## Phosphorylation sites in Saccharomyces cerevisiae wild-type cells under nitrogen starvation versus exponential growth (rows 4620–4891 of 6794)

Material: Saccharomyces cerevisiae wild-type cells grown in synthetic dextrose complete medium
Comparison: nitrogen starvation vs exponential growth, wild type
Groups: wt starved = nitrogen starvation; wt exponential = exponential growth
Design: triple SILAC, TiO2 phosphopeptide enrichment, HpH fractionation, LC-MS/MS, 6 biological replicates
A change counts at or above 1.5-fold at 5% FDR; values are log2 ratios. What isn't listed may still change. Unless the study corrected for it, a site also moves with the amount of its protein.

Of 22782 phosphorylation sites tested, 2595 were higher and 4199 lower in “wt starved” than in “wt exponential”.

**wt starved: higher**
TRF5 S557 [P48561] — +0.6
GPM1 T55 [P00950] — +0.6
GIN4 S812 [Q12263] — +0.6
CHO1 S34 [P08456] — +0.6
TCB2 S15 [P48231] — +0.6
YMR124W S747 [P39523] — +0.6
SIP1 S211 [P32578] — +0.6
SGM1 S130 [P47166] — +0.6
SSN8 S265 [P47821] — +0.6
GLO3 S306 [P38682] — +0.6
DNF3 S908 [Q12674] — +0.6
SEG1 S911 [Q04279] — +0.6
MDS3 S1204 [P53094] — +0.6
LAS1 S444 [P36146] — +0.6
IPT1 S382 [P38954] — +0.6
PFK26 S170 [P40433] — +0.6
EIS1 S168 and/or S171 [Q05050] — +0.6
SMY1 S570 [P32364] — +0.6
IRC24 S97 [P40580] — +0.6
HAA1 S487 [Q12753] — +0.6
TOS2 S371 [P50078] — +0.6
HCM1 S496 [P25364] — +0.6
ACB1 S3 [P31787] — +0.6
SEC3 S318 [P33332] — +0.6
GPB1 S483 [Q08886] — +0.6
FRK1 S441 [Q03002] — +0.6
EDE1 S1161 [P34216] — +0.6
JIP4 S689 [Q03361] — +0.6
TOS7 S255 [Q08157] — +0.6
SIP1 S182 [P32578] — +0.6
PMC1 S472 [P38929] — +0.6
CAF120 S463 [P53836] — +0.6
NOP13 T107 [P53883] — +0.6
RPS5 S96 [P26783] — +0.6
ZEO1 S40 [Q08245] — +0.6
IRA2 S529 [P19158] — +0.6
NEO1 S77 and/or S80 and/or S83 [P40527] — +0.6
RBS1 S439 [Q05672] — +0.6
DED1 T370 [P06634] — +0.6
TMA23 S86 [Q03525] — +0.6
AVT4 S50 [P50944] — +0.6
MSN2 S304 [P33748] — +0.6
SEG2 S323 [P34250] — +0.6
GPT2 S2 [P36148] — +0.6
IGO1 S2 [P53897] — +0.6
DSF2 S323 [P38213] — +0.6
PTR2 S594 [P32901] — +0.6
SIP1 S33 [P32578] — +0.6
CYC8 S790 [P14922] — +0.6
ORC4 S9 [P54791] — +0.6
SEC3 S317 [P33332] — +0.6
YDL012C S20 [Q12489] — +0.6
RPG1 S868 [P38249] — +0.6
ECM21 S968 [P38167] — +0.6
SBE2 S532 [P42223] — +0.6
YGR237C S645 [P50089] — +0.6
DIG1 S142 [Q03063] — +0.6
RTG2 T11 [P32608] — +0.6
UBP11 S229 [P36026] — +0.6
WHI3 S225 [P34761] — +0.6
YDL206W S479 [Q12424] — +0.6
QCR2 S315 [P07257] — +0.6
RQC2 S772 and/or S775 [Q12532] — +0.6
OSH2 S417 [Q12451] — +0.6
ROM1 S112 [P53046] — +0.6
SPA2 S988 [P23201] — +0.6
TKL1 S537 [P23254] — +0.6
MDM1 S670 [Q01846] — +0.6
PIL1 S16 [P53252] — +0.6
YOL036W S367 [Q08206] — +0.6
YNG2 T185 [P38806] — +0.6
PEX27 S85 [Q08580] — +0.6
GIS1 S57 [Q03833] — +0.6
EXO84 T199 [P38261] — +0.6
TPO4 T608 [Q12256] — +0.6
PAM1 S789 [P37304] — +0.6
YGR130C S308 [P53278] — +0.6
GIP2 S221 [P40036] — +0.6
JIP4 S82 [Q03361] — +0.6
IVY1 T6 [Q04934] — +0.6
SYG1 S175 [P40528] — +0.6
BMH1 S34 [P29311] — +0.6
PPR1 S160 [P07272] — +0.6
YMR124W S423 [P39523] — +0.6
DNF2 S1554 [Q12675] — +0.6
RPC53 S234 [P25441] — +0.6
PPZ2 T267 [P33329] — +0.6
SLK19 S283 [Q08581] — +0.6
TMA64 S203 [Q04600] — +0.6
SBH1 S2 [P52870] — +0.6
TEA1 T755 [P47988] — +0.6
YML020W S13 [Q03722] — +0.6
MSN2 S582 [P33748] — +0.6
GTT3 S150 [P39996] — +0.6
GAC1 S10 [P28006] — +0.6
DNF2 S777 [Q12675] — +0.6
IPP1 S236 [P00817] — +0.6
SOK1 T112 [P40317] — +0.6
SKT5 S654 [P34226] — +0.6
YMR124W S429 [P39523] — +0.6
ZRG8 S403 [P40021] — +0.6
NTE1 S648 [Q04958] — +0.6
SNF7 S78 [P39929] — +0.6
CWC24 S26 [P53769] — +0.6
PCT1 S346 [P13259] — +0.6
BNI1 T1302 [P41832] — +0.6
TOP2 S1310 [P06786] — +0.6
MDH2 T6 [P22133] — +0.6
ENT4 S163 [Q07872] — +0.6
SOL2 S75 [P37262] — +0.6
SUM1 T817 [P46676] — +0.6
CLU1 S1224 [Q03690] — +0.6
BAS1 S549 [P22035] — +0.6
CTR86 S559 [P25355] — +0.6
TSC11 S201 [P40061] — +0.6
YPR145C-A S58 [Q2V2P0] — +0.6
RPS2 S176 [P25443] — +0.6
ALR1 S847 [Q08269] — +0.6
SKT5 S658 [P34226] — +0.6
ARG82 T98 [P07250] — +0.6
ARP5 T24 [P53946] — +0.6
YBR225W S599 [P38321] — +0.6
TPS3 T199 [P38426] — +0.6
GIN4 S673 [Q12263] — +0.6
USA1 S376 [Q03714] — +0.6
INN1 S364 [P53901] — +0.6
SLI15 S162 and/or S163 [P38283] — +0.6
SGS1 S348 [P35187] — +0.6
SCS2 T200 [P40075] — +0.6
LAM6 S58 [Q08001] — +0.6
KCC4 S848 [P25389] — +0.6
AIM21 S119 [P40563] — +0.6
SEC9 T209 [P40357] — +0.6
SEG1 S310 [Q04279] — +0.6
ECM21 S492 [P38167] — +0.6
NEW1 T116 [Q08972] — +0.6

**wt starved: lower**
PSO2 S89 [P30620] — -1.0
HER1 T208 [Q12276] — -1.0
SPC105 T59 [P53148] — -1.0
SBE22 S230 [P38814] — -1.0
PRE9 T11 [P23638] — -1.0
SPT7 S1294 [P35177] — -1.0
SPA2 S868 [P23201] — -1.0
ATP1 S47 [P07251] — -1.0
HSL1 S1381 [P34244] — -1.0
PBS2 S111 [P08018] — -1.0
ASE1 S803 [P50275] — -1.0
RGA2 T320 [Q06407] — -1.0
RAD18 T446 [P10862] — -1.0
YGR042W S177 [P53227] — -1.0
MCM3 S785 [P24279] — -1.0
HYP2 T7 [P23301] — -1.0
TDA1 S507 [Q03533] — -1.0
SLD2 S150 [P34252] — -1.0
GCR2 S247 [Q01722] — -1.0
SMY2 S12 [P32909] — -1.0
ZDS2 S304 [P54786] — -1.0
TOP1 S24 [P04786] — -1.0
BUB1 S539 [P41695] — -1.0
YMR102C S712 [Q03177] — -1.0
SWI5 S397 and/or T401 [P08153] — -1.0
SLD2 S151 [P34252] — -1.0
FRK1 S576 [Q03002] — -1.0
VMA1 S267 [P17255] — -1.0
SEC26 T895 [P41810] — -1.0
PDR1 S108 [P12383] — -1.0
ABD1 S115 [P32783] — -1.0
RSF2 S535 [P46974] — -1.0
RPS1A T254 [P33442] — -1.0
YHL008C T315 [P38750] — -1.0
IRC8 S300 [P47046] — -1.0
MKK1 S194 [P32490] — -1.0
NOT3 S442 [P06102] — -1.0
ASE1 S819 [P50275] — -1.0
ECM16 S129 [Q04217] — -1.0
RCO1 S18 [Q04779] — -1.0
PBP1 S456 [P53297] — -1.0
PSK1 S626 [P31374] — -1.0
BEM3 T466 [P32873] — -1.0
RGA1 S652 [P39083] — -1.0
STE5 S329 [P32917] — -1.0
UBX4 S264 [P54730] — -1.0
NUP1 S419 [P20676] — -1.0
PPZ1 S37 [P26570] — -1.0
BSP1 S434 [Q06604] — -1.0
RTC1 S620 [Q08281] — -1.0
BFA1 S266 [P47113] — -1.0
RPC53 S138 [P25441] — -1.0
AFT1 S612 [P22149] — -1.0
PRP4 T20 [P20053] — -1.0
DBF4 S623 [P32325] — -1.0
RVS161 S16 [P25343] — -1.0
SEC31 S970 [P38968] — -1.0
CDH1 S16 [P53197] — -1.0
PMD1 T1503 [P32634] — -1.0
MBP1 S133 [P39678] — -1.0
CEX1 S696 [Q12453] — -1.0
RTC1 S1142 [Q08281] — -1.0
SWI5 S492 [P08153] — -1.0
MSB1 T516 [P21339] — -1.0
RGC1 T847 [Q06108] — -1.0
RSC2 S648 [Q06488] — -1.0
DID2 S95 [P69771] — -1.0
YMR102C S531 [Q03177] — -1.0
GIP3 S278 [Q03016] — -1.0
BCK1 S295 [Q01389] — -1.0
TEC1 T297 [P18412] — -1.0
YSA1 S10 [Q01976] — -1.0
NEW1 S48 [Q08972] — -1.0
MKS1 S507 [P34072] — -1.0
STE3 S375 [P06783] — -1.0
STM1 S28 and/or S31 [P39015] — -1.0
POP4 T4 [P38336] — -1.0
DRE2 S315 [P36152] — -1.0
NUP42 S137 [P49686] — -1.0
YOL036W T101 and/or S104 [Q08206] — -1.0
UBP12 S12 [P39538] — -1.0
RIF1 S1396 [P29539] — -1.0
MAD3 T457 [P47074] — -1.0
YJL163C S306 [P46996] — -1.0
BUD4 S417 [P47136] — -1.0
ASK10 S634 [P48361] — -1.0
YCP4 T224 [P25349] — -1.0
GIC2 S311 [Q06648] — -1.0
MIT1 S250 [P40002] — -1.0
SAP1 S132 [P39955] — -1.0
MIA40 S114 [P36046] — -1.0
RCO1 S40 [Q04779] — -1.0
LAM6 S118 [Q08001] — -1.0
TSC11 S42 [P40061] — -1.0
VTC3 S592 [Q02725] — -1.0
BCK1 T765 [Q01389] — -1.0
ASE1 S198 [P50275] — -1.0
ROD1 S725 [Q02805] — -1.0
SBE2 S283 [P42223] — -1.0
SBE2 S58 [P42223] — -1.0
ARE1 Y335 [P25628] — -1.0
PHD1 S305 [P36093] — -1.0
ESC1 S1166 [Q03661] — -1.0
PRE5 S14 [P40302] — -1.0
RTG1 T60 [P32607] — -1.0
SEC9 S546 [P40357] — -1.0
STP2 T168 [P38704] — -1.0
AHC1 T34 [Q12433] — -1.0
ASH1 S442 [P34233] — -1.0
PDR15 S13 [Q04182] — -1.0
BCK1 S921 [Q01389] — -1.0
ZRT3 S188 [P34240] — -1.0
PMD1 S1312 [P32634] — -1.0
RPC82 S394 [P32349] — -1.0
RPC10 S35 [P40422] — -1.0
OSH2 S517 [Q12451] — -1.0
KSP1 S631 [P38691] — -1.0
VSB1 S37 [P53273] — -1.0
YOL036W S521 [Q08206] — -1.0
VHS2 S301 [P40463] — -1.0
SIP1 S263 [P32578] — -1.0
SGF29 S101 [P25554] — -1.0
SRP1 S10 [Q02821] — -1.0
GCN2 S577 [P15442] — -1.0
LIA1 S290 [P47120] — -1.0
STB3 S374 [Q12427] — -1.0
SPO71 S250 [Q03868] — -1.0
MDS3 T969 [P53094] — -1.0
SRC1 S221 [Q03707] — -1.0
MGM101 T76 [P32787] — -1.0
MSA2 S264 [P36157] — -1.0
BUD3 S777 [P25558] — -1.0
YRA1 S8 [Q12159] — -1.0
NEM1 S195 [P38757] — -1.0
RTF1 S167 [P53064] — -1.0
MSN4 S373 [P33749] — -1.0